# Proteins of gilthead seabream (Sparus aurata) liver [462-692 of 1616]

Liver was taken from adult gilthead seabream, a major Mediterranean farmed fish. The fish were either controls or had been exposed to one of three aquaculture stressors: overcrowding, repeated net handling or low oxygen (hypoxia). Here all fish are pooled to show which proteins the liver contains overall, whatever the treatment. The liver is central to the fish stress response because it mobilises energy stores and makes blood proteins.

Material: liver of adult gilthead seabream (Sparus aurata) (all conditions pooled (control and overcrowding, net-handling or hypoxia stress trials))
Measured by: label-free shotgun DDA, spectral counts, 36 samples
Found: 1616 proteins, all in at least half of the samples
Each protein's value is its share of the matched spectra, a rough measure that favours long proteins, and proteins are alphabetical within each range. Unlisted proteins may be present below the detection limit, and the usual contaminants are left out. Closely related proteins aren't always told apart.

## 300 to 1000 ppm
F-lectin (A0A190KRF1)
Carboxylic ester hydrolase (A0A671U248)
Selenoprotein J (A0A671UJ02)
Ig-like domain-containing protein (A0A671USN8)
Soluble scavenger receptor cysteine-rich domain-containing protein SSC5D (A0A671VT36)
C1q domain-containing protein (A0A671X0C7)
arylamine N-acetyltransferase (A0A671XEL2)
Monoacylglycerol lipase ABHD12b (ABHD12b)
acetyl-CoA carboxylase (ACACA)
Acetyl-CoA acetyltransferase 2 (ACAT2)
Acyl-CoA binding domain containing 7 (ACBD7)
Aconitate hydratase, mitochondrial (ACO2)
Low molecular weight phosphotyrosine protein phosphatase (ACP1)
Medium-chain acyl-CoA ligase ACSF2, mitochondrial (ACSF2)
Alpha-adducin (ADD1)
Hydroxyacid-oxoacid transhydrogenase, mitochondrial (ADHFE1)
Adenylosuccinate lyase (ADSL)
alcohol dehydrogenase (NADP(+)) (AKR1A1)
Annexin (anxa13)
DNA-(apurinic or apyrimidinic site) endonuclease (APEX1)
ADP-ribosylation factor (arf2a)
Arginase (ARG1)
Asparagine synthetase [glutamine-hydrolyzing] (ASNS)
Aspartate dehydrogenase domain-containing protein (aspdh)
H(+)-transporting two-sector ATPase (ATP6V1A)
V-type proton ATPase subunit G (ATP6V1G1)
2-oxoisovalerate dehydrogenase subunit alpha (BCKDHA)
Bleomycin hydrolase (BLMH)
Biliverdin reductase B (BLVRB)
Transcription factor BTF3 (btf3l4)
Multifunctional protein CAD (CAD)
Cullin-associated and neddylation-dissociated 1 (CAND1)
Caveolae associated protein 2a (CAVIN2)
T-complex protein 1 subunit gamma (CCT3)
T-complex protein 1 subunit delta (CCT4)
T-complex protein 1 subunit epsilon (CCT5)
T-complex protein 1 subunit theta (CCT8)
Zgc:110843 (CISD1)
creatine kinase (CKB)
Clathrin interactor 1a (clint1a)
Cordon-bleu WH2 repeat protein like 1 (COBLL1)
Collagen, type I, alpha 2 (COL1A2)
Coatomer subunit beta' (COPB2)
Coatomer subunit gamma (COPG2)
Hephaestin (CP)
Copine-3 (CPNE1)
Ketimine reductase mu-crystallin (CRYM)
Citrate synthase (CS)
Catenin delta 1 (CTNND1)
Cathepsin F (ctsf)
Cathepsin Z (CTSZ)
NADH-cytochrome b5 reductase (CYB5R3)
Cytochrome P450 1A1 (cyp1a1)
Drebrin-like b (DBNL)
Dicarbonyl/L-xylulose reductase (DCXR)
Dehydrogenase/reductase (SDR family) member 4 (dhrs4)
2-oxoadipate dehydrogenase complex component E1 (DHTKD1)
H/ACA ribonucleoprotein complex subunit DKC1 (dkc1)
Acetyltransferase component of pyruvate dehydrogenase complex (DLAT)
DnaJ homolog subfamily A member 2 (DNAJA2)
Aspartyl aminopeptidase (DNPEP)
Cytoplasmic dynein 1 heavy chain 1 (DYNC1H1)
Delta(3,5)-Delta(2,4)-dienoyl-CoA isomerase, mitochondrial (ECH1)
Enoyl-CoA hydratase domain-containing protein 3, mitochondrial (ECHDC3)
Early endosome antigen 1 (EEA1)
Eukaryotic translation elongation factor 1 delta a (guanine nucleotide exchange protein) (eef1da)
EF-hand domain family, member D2 (EFHD2)
EH domain-containing protein 1 (EHD1)
Eukaryotic translation initiation factor 3 subunit E (eif3ea)
Eukaryotic translation initiation factor 3 subunit G (EIF3G)
Eukaryotic translation initiation factor 3 subunit H (EIF3H)
Eukaryotic translation initiation factor 3 subunit L (EIF3L)
Eukaryotic translation initiation factor 5A (eif5a2)
Elastase 3 like (ela3l)
Uridylate-specific endoribonuclease (ENDOU)
Epiplakin 1 (EPPK1)
Eukaryotic peptide chain release factor subunit 1 (ETF1)
Persulfide dioxygenase ETHE1, mitochondrial (ETHE1)
Junctional adhesion molecule A (f11r.1)
Prothrombin (f2)
peptidylprolyl isomerase (fkbp11)
peptidylprolyl isomerase (FKBP2)
Flotillin (FLOT1)
Ferritin (fth1a)
Glucose-6-phosphate 1-dehydrogenase (G6PD)
Galactokinase (galk1)
Neutral alpha-glucosidase AB (GANAB)
Trifunctional purine biosynthetic protein adenosine-3 (GART)
Glycine amidinotransferase (GATM)
Glutaredoxin (thioltransferase) (GLRX)
Guanosine-3',5'-bis(diphosphate) 3'-pyrophosphohydrolase MESH1 (HDDC3)
Haloacid dehalogenase-like hydrolase domain-containing 5 (HDHD5)
Heterogeneous nuclear ribonucleoprotein A1b (HNRNPA1L2)
Hypoxanthine phosphoribosyltransferase (HPRT1)
Hemopexin (hpxa)
3-hydroxyacyl-CoA dehydrogenase type-2 (HSD17B10)
17-beta-hydroxysteroid dehydrogenase 14 (HSD17B14)
10 kDa heat shock protein, mitochondrial (HSPE1)
Indoleamine 2,3-dioxygenase 1 (ido1)
Glutathione peroxidase (K9US36)
Cystatin kininogen-type domain-containing protein (kng1)
Karyopherin (importin) beta 1 (KPNB1)
Cytosol aminopeptidase (LAP3)
C-type lectin domain family 4 member M-like (LOC115566268)
trypsin (LOC115566650)
Paraoxonase (LOC115567495)
Serpin B6 (LOC115569725)
peptidylprolyl isomerase (LOC115572251)
Tubulin beta chain (LOC115573180)
glucuronosyltransferase (LOC115573261)
Alpha-2-macroglobulin-like (LOC115574604)
Sulfotransferase (LOC115575713)
C-factor-like (LOC115575887)
Ferritin (LOC115576013)
Sulfurtransferase (LOC115576048)
Uncharacterized protein (LOC115576991)
Saxitoxin and tetrodotoxin-binding protein 1-like (LOC115577674)
Glutathione S-transferase rho (LOC115578778)
long-chain-fatty-acid--CoA ligase (LOC115579707)
Plakophilin 3b (LOC115579851)
Far upstream element-binding protein 3-like (LOC115581238)
Peptidyl-prolyl cis-trans isomerase (LOC115581389)
Asialoglycoprotein receptor-like 1 (LOC115581781)
UDP-glucuronosyltransferase (LOC115582280)
N-acylethanolamine-hydrolyzing acid amidase (LOC115582598)
Complement C3-like (LOC115582848)
Calcium-transporting ATPase (LOC115583443)
Elastase 2 like (LOC115584357)
Metalloendopeptidase (LOC115586108)
long-chain-fatty-acid--CoA ligase (LOC115587047)
RNA helicase (LOC115587515)
Tubulin alpha chain (LOC115588605)
Flavin-containing monooxygenase (LOC115591440)
Cytochrome P450, family 2, subfamily P, polypeptide 6 (LOC115591593)
Cytochrome P450 2J6-like (LOC115591998)
Calreticulin (LOC115592024)
14-3-3 protein epsilon (LOC115593449)
High mobility group-T protein-like (LOC115594324)
LDL receptor related protein 1 (LRP1)
Mitochondrial amidoxime reducing component 1 (marc1)
Malic enzyme (ME1)
Glutathione S-transferase 3, mitochondrial (MGST3)
Superoxide dismutase (Mn-SOD)
Mitochondrial pyruvate carrier (MPC2)
Moesin a (MSN)
Myosin, light chain 12, genome duplicate 1 (myl12.1)
Unconventional myosin-Ib (MYO1B)
Nicotinamide phosphoribosyltransferase (NAMPT)
N-acetylneuraminate-9-phosphate synthase (NANS)
NODAL modulator 1 (NOMO2)
Nucleolar protein 58 (NOP58)
protein O-GlcNAcase (ogal)
5-oxoprolinase, ATP-hydrolysing (OPLAH)
N(6)-L-threonylcarbamoyladenine synthase (OSGEP)
Pterin-4-alpha-carbinolamine dehydratase (PCBD1)
Poly(rC) binding protein 2 (PCBP2)
Pyruvate dehydrogenase E1 component subunit beta (PDHB)
ATP-dependent 6-phosphofructokinase (PFKL)
Pyruvate kinase (PKM)
Phosphomannomutase (PMM2)
Peptidyl-prolyl cis-trans isomerase D (PPID)
Peroxiredoxin-5 (PRDX5)
Proteasome subunit alpha type-2 (PSMA2)
Proteasome subunit alpha type (PSMA5)
Proteasome 20S subunit alpha 8 (PSMA8)
Proteasome subunit beta (PSMB1)
Proteasome subunit beta (PSMB7)
26S proteasome regulatory subunit 6B (PSMC4)
26S proteasome regulatory subunit 8 (PSMC5)
26S proteasome non-ATPase regulatory subunit 8 (PSMD8)
Proteasome activator subunit 2 (PSME2)
Nascent polypeptide associated complex subunit alpha (ptges3b)
Vitellogenin domain-containing protein (pum2)
Glutamine--tRNA ligase (QARS1)
Ras-related protein Rab-1A-like (rab1ba)
small monomeric GTPase (RAB5C)
RAB7A, member RAS oncogene family (RAB7A)
GTP-binding nuclear protein Ran (RAN)
Arginine--tRNA ligase, cytoplasmic (RARS1)
Large ribosomal subunit protein uL11 (RPL12)
Ribosomal protein L26 (RPL26L1)
Large ribosomal subunit protein eL31 (RPL31)
Small ribosomal subunit protein uS17 (RPS11)
Small ribosomal subunit protein uS8 (RPS15A)
Small ribosomal subunit protein uS9 (RPS16)
Small ribosomal subunit protein eS28 (RPS28)
Small ribosomal subunit protein uS4 (RPS9)
Saccharopine dehydrogenase-like oxidoreductase (SCCPDH)
Protein transport protein Sec31A (SEC31B)
Protein transport protein SEC61 subunit alpha (SEC61A1)
Serpin peptidase inhibitor, clade G (C1 inhibitor), member 1 (serping1)
Phosphatidylinositol-binding clathrin assembly protein (si:ch211-200p22.4)
dipeptidase E (si:dkey-69o16.5)
Mitochondrial dicarboxylate carrier (SLC25A10)
Mitochondrial 2-oxodicarboxylate carrier (SLC25A21)
Mitochondrial glutamate carrier 1 (slc25a22a)
Anion exchange protein (SLC4A1)
Sorting nexin (SNX5)
Sepiapterin reductase (SPR)
Sulfide:quinone oxidoreductase, mitochondrial (SQOR)
Signal recognition particle subunit SRP72 (SRP72)
Translocon-associated protein subunit delta (SSR4)
STEAP family member 4 (STEAP4)
Stress-induced-phosphoprotein 1 (STIP1)
Succinate--CoA ligase (SUCLG1)
Sulfite oxidase, mitochondrial (SUOX)
threonine--tRNA ligase (TARS1)
Trafficking from ER to golgi regulator (TFG)
protein-glutamine gamma-glutamyltransferase (tgm2l)
Transmembrane p24 trafficking protein 10 (TMED10)
Tripeptidyl-peptidase 1 (TPP1)
Sulfurtransferase (TST)
Elongation factor Tu (TUFM)
protein disulfide-isomerase (TXNDC5)
Thioredoxin reductase 1, cytoplasmic (TXNRD1)
thioredoxin-disulfide reductase (NADPH) (TXNRD3)
Ubiquitin carboxyl-terminal hydrolase (UCHL3)
Dicarboxylate carrier UCP2 (UCP1)
UDP-glucose ceramide glucosyltransferase-like 1 (UGGT1)
malate synthase (ugl)
Ubiquitin carboxyl-terminal hydrolase (USP14)
Betaine homocysteine methyltransferase isoform 4 (V9HZ12)
Vacuolar protein sorting-associated protein 35 (VPS35)
Xaa-Pro aminopeptidase 1 (XPNPEP1)
Y-box binding protein 2 (YBX2)
allantoinase (zgc:103559)
Cytidine deaminase (zgc:103586)
Arsenite methyltransferase (zgc:153372)
Zgc:158868 (zgc:158868)
D-serine dehydratase (zgc:162816)
CAAX prenyl protease (ZMPSTE24)